**O-Desmethylangolensin**

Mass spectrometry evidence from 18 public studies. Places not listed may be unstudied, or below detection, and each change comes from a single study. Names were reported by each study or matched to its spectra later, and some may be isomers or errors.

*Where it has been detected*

  feces (Mus musculus): 11 studies
  cecum (Mus musculus): 2 studies
  stool (Homo sapiens): 1 study
  large intestine (Mus musculus): 1 study
  urine (Rattus norvegicus): 1 study
  feces (Rattus norvegicus): 1 study
  cecum (Rattus norvegicus): 1 study
  feces (microbial community with Mus musculus): 1 study